== Stau1 (Double-stranded RNA-binding protein Staufen homolog 1), Mus musculus ==

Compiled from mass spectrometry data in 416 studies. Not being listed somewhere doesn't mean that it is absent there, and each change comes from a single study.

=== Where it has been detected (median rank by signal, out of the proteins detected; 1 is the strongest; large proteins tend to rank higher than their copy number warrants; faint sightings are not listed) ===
lung adenocarcinoma cells [rank 220 of 5500 (1 study)]
B16-F10 cells [rank 800 of 7400 (1 study)]
E0771 cells [rank 820 of 6000 (1 study)]
spermatocytes [rank 960 of 7000 (1 study)]
spermatogonia [rank 910 of 5900 (2 studies, 850 to 980)]
embryo head [rank 1300 of 7400 (1 study)]
CLU177 cells [rank 1000 of 4100 (1 study)]
intestinal crypts [rank 1000 of 4100 (1 study)]
fibroblasts [rank 1400 of 6400 (2 studies, 1300 to 1400)]
cardiac outflow tract [rank 1400 of 6200 (1 study)]
tear fluid [rank 590 of 1100 (2 studies, 390 to 780)]
anterior presomitic mesoderm [rank 1500 of 7500 (1 study)]
posterior presomitic mesoderm [rank 1500 of 7400 (1 study)]
somites [rank 1600 of 7500 (1 study)]
KP-1 cells [rank 1100 of 3600 (1 study)]
pancreas [rank 1700 of 7400 (2 studies, 130 to 3200)]
C2C12 cells [rank 1700 of 7200 (1 study)]
ML-1 cells [rank 1600 of 7000 (1 study)]
small cell lung cancer cells [rank 1500 of 5700 (1 study)]
Renca cells [rank 620 of 920 (1 study)]
MH22a cells [rank 1600 of 6300 (1 study)]
Th17 cells [rank 1600 of 6000 (1 study)]
cortical neurons [rank 1600 of 5800 (6 studies, 1200 to 3300)]
embryonic fibroblasts [rank 1700 of 5900 (22 studies, middle half 1500 to 2100)]
Neuro-2a cells [rank 1800 of 6900 (3 studies, 880 to 2200)]
forebrain excitatory neurons [rank 1500 of 4700 (1 study)]
neocortex [rank 1600 of 5100 (1 study)]
tenocytes [rank 1800 of 6200 (1 study)]
MEF cells [rank 1700 of 5100 (1 study)]
head [rank 1800 of 5800 (1 study)]
liver sinusoidal endothelial cells [rank 1900 of 6500 (1 study)]
skin fibroblasts [rank 1700 of 5400 (1 study)]
mini-oocytes [rank 1900 of 6000 (1 study)]
pericytes [rank 1800 of 5000 (1 study)]
blood progenitor cells [rank 2300 of 8300 (1 study)]
neuroblastoma tumor [rank 2300 of 8200 (2 studies, 1900 to 2800)]
TtT/GF cells [rank 1100 of 2000 (1 study)]
LM3 cells [rank 2000 of 5800 (1 study)]
cultured microglia [rank 2200 of 7000 (1 study)]
Pfa1 cells [rank 1700 of 4100 (1 study)]
kidney medullary cells [rank 1700 of 4200 (1 study)]
neural stem cells [rank 2100 of 6500 (2 studies, 2000 to 2300)]
hippocampal neurons [rank 2300 of 7300 (2 studies, 2000 to 2600)]
lung fibroblasts [rank 2300 of 7100 (1 study)]
kidney glomerulus [rank 2500 of 8800 (1 study)]
BMA3.1A7 cells [rank 2000 of 5500 (1 study)]
podocytes [rank 2400 of 7400 (1 study)]
brain endothelial cells [rank 2100 of 5500 (3 studies, 1700 to 4000)]
liver [rank 2000 of 5200 (67 studies, middle half 1600 to 2500)]
retinal progenitor cells [rank 1900 of 4700 (1 study)]
inhibitory forebrain neurons [rank 1700 of 3800 (1 study)]
renal proximal tubule cells [rank 1300 of 2000 (1 study)]
cortical neurons (Mus musculus with West Nile virus) [rank 2000 of 4800 (1 study)]
CGR8 cells [rank 2200 of 6000 (1 study)]
calvarial osteoblasts [rank 2000 of 4800 (1 study)]
neural progenitor cells [rank 1900 of 4600 (2 studies, 1300 to 2600)]
B16 cells [rank 2100 of 5600 (1 study)]
C2C12 myotubes [rank 2100 of 5400 (2 studies)]
muscle satellite cells [rank 1500 of 2700 (1 study)]
abscess interface (Mus musculus with Staphylococcus aureus) [rank 1400 of 2200 (1 study)]
Hepa 1-6 cells [rank 2300 of 6100 (2 studies, 2100 to 2500)]
muscle stem cells [rank 2200 of 5900 (2 studies, 1600 to 2900)]
NIH-3T3 cells [rank 2100 of 4900 (7 studies, 1500 to 2600)]
immortalized macrophages [rank 2100 of 4900 (1 study)]
cortical astrocytes [rank 2400 of 6500 (1 study)]
pancreatic cancer cells [rank 2500 of 7100 (1 study)]
tail tendon [rank 1500 of 2300 (1 study)]
mIMCD-3 cells [rank 2200 of 5100 (2 studies, 2100 to 2200)]
retina [rank 2400 of 5900 (6 studies, 1200 to 3900)]
full-grown oocytes [rank 1900 of 3800 (2 studies)]
primary hepatocytes [rank 2200 of 4900 (2 studies, 2100 to 2200)]
cecal submucosal edema [rank 1400 of 2100 (1 study)]
MII oocytes [rank 2000 of 4200 (2 studies, 1800 to 2100)]
glomeruli [rank 3100 of 9700 (1 study)]
spinal cord stem cell cultures [rank 2200 of 4900 (1 study)]
J774A.1 cells [rank 2400 of 5900 (1 study)]
pancreatic cancer organoids [rank 2300 of 5100 (1 study)]
skeletal muscle [rank 2600 of 6500 (3 studies, 2100 to 3600)]
adipose tissue [rank 2600 of 6500 (1 study)]
glomerulus [rank 2500 of 6300 (3 studies, 2300 to 2900)]
LLC cells [rank 2400 of 5500 (1 study)]
gastruloids [rank 2300 of 5000 (1 study)]
dorsal root ganglion [rank 2900 of 7900 (3 studies, 2300 to 3800)]
primary myoblasts [rank 2300 of 5000 (2 studies, 2000 to 2600)]
heart left ventricle [rank 2300 of 5000 (3 studies, 1700 to 2700)]
KPK cells [rank 2000 of 3700 (1 study)]
NSC-34 cells [rank 2600 of 6300 (1 study)]
hepatoma cells [rank 3000 of 8600 (1 study)]
round spermatids [rank 2600 of 6100 (2 studies, 1500 to 3600)]
MIN6 cells [rank 3000 of 8300 (1 study)]
hepatocytes [rank 2400 of 5300 (4 studies, 2000 to 3100)]
bone marrow inflammatory monocytes [rank 2700 of 6700 (1 study)]
iKras PDAC cells [rank 2400 of 5100 (1 study)]
kidney tubules [rank 2600 of 6100 (2 studies, 2600 to 2700)]
pancreatic epithelial cells [rank 2500 of 5400 (1 study)]
colon epithelial cells [rank 2600 of 5800 (4 studies, 2000 to 3100)]
primary neurons [rank 3300 of 9200 (1 study)]
bEnd.3 cells [rank 2500 of 5300 (2 studies, 2200 to 2800)]
oocytes [rank 2100 of 3700 (3 studies, 1600 to 2500)]
embryo [rank 2500 of 5400 (2 studies, 1900 to 3100)]
colon epithelium (Mus musculus with Citrobacter rodentium) [rank 2700 of 6300 (1 study)]
quadriceps muscle [rank 1900 of 3100 (1 study)]
fetal liver HSPCs [rank 2100 of 3800 (1 study)]
thoracic aorta [rank 3100 of 7900 (1 study)]
intestine [rank 3000 of 7600 (3 studies, 1500 to 4200)]
gonadal adipose tissue [rank 2800 of 6400 (1 study)]
pluripotent stem cells [rank 2900 of 7000 (1 study)]
embryonic stem cells [rank 2500 of 5000 (24 studies, middle half 2000 to 2700)]
diaphragm [rank 2800 of 6100 (1 study)]
lung tumor [rank 2500 of 5000 (2 studies, 2100 to 3000)]
cortical cultures (Mus musculus with Human alphaherpesvirus 1) [rank 2300 of 4100 (1 study)]
Hoxb8 progenitor cells [rank 2500 of 4800 (1 study)]
cerebral cortex [rank 2900 of 6600 (5 studies, 1200 to 3500)]
microglia [rank 2800 of 6100 (6 studies, 260 to 3700)]
kidney [rank 3000 of 6700 (11 studies, middle half 2500 to 3800)]
soleus muscle [rank 2500 of 4800 (1 study)]
paw skin [rank 3100 of 6900 (2 studies, 3000 to 3100)]
small intestine [rank 2900 of 6000 (2 studies, 1700 to 4000)]
large intestine [rank 3200 of 7300 (1 study)]
granulosa cells [rank 2100 of 3200 (1 study)]
cortical cultures [rank 2500 of 4200 (1 study)]
testis [rank 3200 of 7200 (5 studies, 2200 to 4900)]
induced regulatory T cells [rank 2300 of 3800 (1 study)]
ovary [rank 3200 of 6900 (2 studies, 2700 to 3700)]
colon [rank 3500 of 8200 (4 studies, 3100 to 4900)]
GT1-7 cells [rank 2400 of 3700 (1 study)]
AML12 cells [rank 2500 of 4100 (3 studies, 2500 to 2700)]
back skin [rank 2300 of 3600 (1 study)]
CD8+ T cells [rank 3200 of 6900 (9 studies, middle half 3100 to 3900)]
Y1 cells [rank 2300 of 3400 (1 study)]
BV-2 cells [rank 3100 of 6200 (3 studies, 2200 to 3300)]
cancer-associated fibroblasts [rank 2900 of 5500 (1 study)]
heart [rank 2700 of 4800 (13 studies, middle half 2000 to 3600)]
thymus [rank 3500 of 7900 (2 studies, 2900 to 4200)]
subcutaneous white adipose tissue [rank 3100 of 6100 (3 studies, 3100 to 4500)]
bone marrow-derived macrophages [rank 3200 of 6300 (6 studies, 2600 to 4500)]
spinal cord neural stem cells [rank 3000 of 5400 (1 study)]
left atrium [rank 2900 of 5300 (2 studies, 2800 to 3100)]
immortalized bone marrow-derived macrophages [rank 2900 of 5100 (3 studies, 2500 to 3200)]
brown adipose tissue [rank 3200 of 6000 (4 studies, 2500 to 3800)]
Paneth cells (Mus musculus with Salmonella enterica) [rank 2800 of 4600 (1 study)]
hippocampus [rank 3200 of 6200 (10 studies, middle half 2700 to 3600)]
B cells [rank 3500 of 7200 (2 studies, 2300 to 4700)]
Th2 cells [rank 3500 of 7200 (2 studies, 3400 to 3600)]
right atrium [rank 3100 of 5500 (2 studies, 2900 to 3300)]
Ba/F3 cells [rank 3200 of 5700 (1 study)]
N9 microglia [rank 3300 of 6300 (1 study)]
activated CD4+ T cells [rank 2900 of 4800 (1 study)]
peritoneal macrophages [rank 3500 of 6800 (1 study)]
Paneth cells [rank 2900 of 4600 (1 study)]
cerebellum [rank 3500 of 6700 (4 studies, 2400 to 4100)]
brain [rank 3500 of 6600 (17 studies, middle half 3100 to 4100)]
lung [rank 3500 of 6800 (10 studies, middle half 3000 to 4100)]
spleen [rank 3800 of 7800 (8 studies, middle half 2800 to 4500)]
RAW264.7 cells [rank 3200 of 5700 (2 studies, 2900 to 3600)]
neural retina [rank 3400 of 6200 (2 studies, 3300 to 3500)]
left ventricle [rank 3000 of 4900 (3 studies, 3000 to 3400)]
forebrain [rank 3800 of 7600 (1 study)]
hematopoietic progenitor cells [rank 3500 of 6600 (1 study)]
preCFU-E bone marrow progenitors [rank 2900 of 4400 (1 study)]
bone marrow monocytes [rank 2800 of 4100 (1 study)]
cortical GFP-negative cells [rank 3000 of 4700 (1 study)]
embryonic cerebral cortex [rank 3500 of 6200 (2 studies, 2700 to 4300)]
gonadal white adipocytes [rank 3900 of 7600 (1 study)]
striatum [rank 3900 of 7200 (4 studies, 2500 to 5100)]
gastric epithelial cells [rank 3000 of 4400 (1 study)]
AML cells [rank 3500 of 5600 (1 study)]
prefrontal cortex [rank 3700 of 6300 (2 studies, 3400 to 4000)]
thalamus [rank 4400 of 8800 (1 study)]
hypothalamus [rank 3700 of 6300 (1 study)]
visceral adipose tissue [rank 4400 of 8700 (1 study)]
MutuDC cells [rank 3800 of 6400 (1 study)]
activated B cells [rank 4200 of 7800 (2 studies, 3500 to 4900)]
right ventricle [rank 3400 of 4900 (3 studies, 2800 to 3400)]
mast cells [rank 3900 of 6600 (1 study)]
midbrain [rank 3400 of 5100 (1 study)]
bone marrow [rank 4200 of 7600 (2 studies, 3300 to 5200)]
pancreatic islets [rank 4100 of 7200 (4 studies, 3400 to 4600)]
IMG microglial cells [rank 4300 of 7700 (2 studies, 4000 to 4600)]
intestinal organoids [rank 3500 of 5300 (2 studies, 2800 to 4300)]
T cells [rank 4000 of 6800 (2 studies, 3400 to 4600)]
sciatic nerve [rank 4100 of 7100 (2 studies, 3900 to 4300)]
stomach [rank 4300 of 7700 (3 studies, 3200 to 4700)]
subcutaneous adipose tissue [rank 4600 of 8700 (1 study)]
cytotoxic T cells [rank 4100 of 6700 (4 studies, 3400 to 4500)]
astrocytes [rank 4200 of 6200 (1 study)]
lymph node T cells [rank 4400 of 7000 (1 study)]
splenic red pulp macrophages [rank 4400 of 6400 (1 study)]
CD4+ T cells [rank 4700 of 7200 (4 studies, 3200 to 4800)]
intestinal epithelial cells [rank 4800 of 7300 (1 study)]
spinal cord macrophages [rank 5700 of 8400 (1 study)]
mammary xenograft tumor (Homo sapiens with Mus musculus) [rank 5600 of 8300 (1 study)]

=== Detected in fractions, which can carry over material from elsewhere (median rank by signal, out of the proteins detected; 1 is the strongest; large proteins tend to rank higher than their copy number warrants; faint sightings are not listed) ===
neocortex, polysomes [rank 270 of 2000 (1 study)]
iKras PDAC cells, RNA-bound proteins (OOPS interface) [rank 430 of 2200 (1 study)]
testis, 80S ribosomes [rank 390 of 1300 (1 study)]
frontal cortex, synaptosomes [rank 640 of 3000 (1 study)]
neocortex, 80S ribosomes [rank 630 of 2200 (1 study)]
primary hepatocytes, culture medium [rank 760 of 2900 (1 study)]
liver, post-nuclear supernatant [rank 980 of 3800 (1 study)]
embryonic stem cells, mitotic chromosomes [rank 900 of 3100 (1 study)]
liver, nuclear extract [rank 1400 of 6500 (1 study)]
C2C12 cells, cytoplasm [rank 1400 of 6900 (1 study)]
bone marrow, cytoplasm [rank 1900 of 8000 (1 study)]
liver, cytoplasm [rank 1900 of 6600 (1 study)]
embryonic stem cells, nucleus [rank 2000 of 6700 (1 study)]

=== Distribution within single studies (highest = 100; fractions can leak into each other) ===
late 1-cell embryo 100, MII oocytes 97, blastocyst 83, late 2-cell embryo 64, down to 8-cell embryo 48
microglia 100, cultured microglia 83, BV-2 cells 40
liver 100, kidney 63, brain 52
liver 100, small intestine 63, kidney 44, gonadal adipose tissue 34, down to skeletal muscle 20
dorsal root ganglion 100, paw skin 86, dorsal spinal cord 60, sciatic nerve 31
fractions of neural stem cells: cytosol 100, whole 60, nucleus 40

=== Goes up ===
LPS + IL-4 stimulation vs naive — primary B cells from mouse lymph nodes, activated in culture — 4.9-fold (n=3)
activated vs naive — primary B cells from mouse lymph nodes — 3.8-fold (n=3)
LPS and IL-4 (24 h) vs naive — CD19+ B cells sorted from lymph nodes of adult C57BL/6 mice — 2.2-fold (n=3)
anti-CD40 (40 h) vs naive — B cells purified from lymph nodes of adult C57BL/6 mice — 1.7-fold (n=3)
anti-CD40 + IL-4 (40 h) vs naive — B cells purified from lymph nodes of adult C57BL/6 mice — 2.8-fold (n=3)
anti-IgM (40 h) vs naive — B cells purified from lymph nodes of adult C57BL/6 mice — 2.2-fold (n=3)
anti-IgM + anti-CD40 (40 h) vs naive — B cells purified from lymph nodes of adult C57BL/6 mice — 3-fold (n=3); this study has 2 more such comparisons
LPS (10 ng/ml, 24 h) vs untreated — bone marrow-derived macrophages differentiated in vitro with M-CSF from C57BL/6J mice — 1.6-fold (n=4)
leukemia with heterozygous mutant IL7R vs control pro/pre-B cells — sorted CD45-intermediate B220-intermediate IgM-negative pro- and pre-B cell precursors from bone marrow of mice — 1.7-fold (n=3)
leukemia with homozygous mutant IL7R vs control pro/pre-B cells — sorted CD45-intermediate B220-intermediate IgM-negative pro- and pre-B cell precursors from bone marrow of mice — 1.7-fold (n=3)
CD3/CD28 stimulation for 48 h vs not stimulated, Foxk1 knockout — CD8+ T cells from wild-type mice — 2.3-fold (n=4)
2iL to serum/LIF for 1 day vs 2iL — mouse E14Tg2a embryonic stem cells — 1.5-fold (n=3)
wild-type Citrobacter rodentium infection vs uninfected — intestinal epithelial cells isolated from the colon of mice — 1.3-fold (n=2)
DEN-induced tumor vs nontumor tissue of DEN-treated mice — mitochondria isolated from liver of adult C3H/HeJ mice — 1.5-fold (n=9)
bleomycin vs saline, in Vcan heterozygous mice — lung tissue of mice — 2-fold (n=3)
Neisseria OMVs (50 µg/mL, 24 h) vs PBS — mouse macrophages in culture — 1.7-fold (n=3)
LPS (100 ng/ml, 24 h) vs untrained — macrophages differentiated in culture from mouse Hoxb8 progenitors with M-CSF — 2-fold (n=4)
poly(I:C) (10 µg/ml, 24 h) vs untrained — macrophages differentiated in culture from mouse Hoxb8 progenitors with M-CSF — 1.8-fold (n=4)
IL-4 and IL-33 vs untreated — cultured primary mouse mast cells — 1.7-fold (n=4)

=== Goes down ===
angiotensin II infusion vs saline — aorta segments of adult male Apoe-/- mice — 2.1-fold (n=48)
MYCi361 vs untreated, both activated — primary B cells from mouse lymph nodes — 1.7-fold (n=3)
4 weeks vs 1 week of age — brain of C57BL/6J mice — 1.9-fold (n=9)
day 3 vs day 0 of reprogramming, wild-type — mouse embryonic fibroblasts and early iPSC colonies during reprogramming with Yamanaka factors — 1.5-fold (n=3)
heterozygous Chchd10 mutant knock-in vs wild type — heart tissue of mice — 2.1-fold (n=4)
day 4 neutrophils vs day 0 progenitors, control cells — neutrophils differentiated from mouse Hoxb8 cells for 4 days vs mouse Hoxb8 cell-derived progenitors, before differentiation — 2.5-fold (n=3)
late 2-cell embryo vs late 1-cell embryo — mouse oocytes and preimplantation embryos — 1.6-fold (n=3)
Apc/Smad4 intestinal cancer cachexia vs wild-type littermates, males — liver of C57BL/6N-background mice — 1.4-fold (n=2)
SEKI melanoma xenograft cachexia vs tumour-free controls, females — liver of BALB/c nude mice — 1.3-fold (n=2)
Ndufs4 knockout vs non-targeting control — allograft tumors of mouse melanoma cells grown in C57BL/6 mice — 1.3-fold (n=4)
valinomycin vs vehicle — mouse NIH-3T3 fibroblasts — quantified only in DMSO control (n=3)
cycloheximide vs control — mouse NIH/3T3 fibroblasts — 2.3-fold (n=4)
24 h 2D culture of primary hepatocytes vs whole liver — primary hepatocytes isolated from liver of adult male C57BL/6NTac mice and 2D-cultured vs liver of adult male C57BL/6NTac mice — 1.7-fold (n=8)
female vs male, in young mice — tear fluid of C57BL/6 mice — quantified only in young male (n=9)

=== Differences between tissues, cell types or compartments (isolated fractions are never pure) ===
dorsal spinal cord vs dorsal root ganglia — Mus musculus — 1.6-fold lower (n=6)
kidney vs liver, ZT4 — Mus musculus nuclear extract — 2.1-fold lower (n=3)
kidney vs liver, ZT7 — Mus musculus nuclear extract — 2-fold lower (n=3)
kidney vs liver, ZT10 — Mus musculus nuclear extract — 3.2-fold lower (n=3)
liver vs brain — Mus musculus — 1.9-fold higher (n=2)
lung vs liver, ZT7 — Mus musculus nuclear extract — 3.4-fold lower (n=3)
lung vs liver, ZT10 — Mus musculus nuclear extract — 1.8-fold lower (n=3)
nucleus vs cytosol — mouse neural stem cells — 2.6-fold lower (n=4)

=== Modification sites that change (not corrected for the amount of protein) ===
S299 phosphorylation (Q9Z108): day 3 vs day 1 after plating, wild-type Erk1 — mouse NIH3T3 cell clones stably expressing human Erk1 — 3.8-fold lower (n=3)
S375 phosphorylation (Q9Z108): HBSS starvation (1 h) vs fed DMEM, in ULK1-re-expressing cells — ULK1/ULK2 double knockout mouse embryonic fibroblasts — 2-fold lower (n=5)